**Hydroxybutyrylcarnitine**

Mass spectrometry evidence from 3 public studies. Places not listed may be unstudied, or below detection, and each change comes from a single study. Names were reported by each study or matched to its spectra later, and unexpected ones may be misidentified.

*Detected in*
clear cell renal cell carcinoma (Homo sapiens)	1 study
kidney (Homo sapiens)	1 study
lung (Mus musculus)	1 study
Fh1fl/fl cells (Mus musculus)	1 study
Fh1-/- cells (Mus musculus)	1 study

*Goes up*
lungs of 10-week-old female WT C57BL/6J mice; ozone (2 ppm, 3 h) vs room air in WT mice: 2.3× (n=8)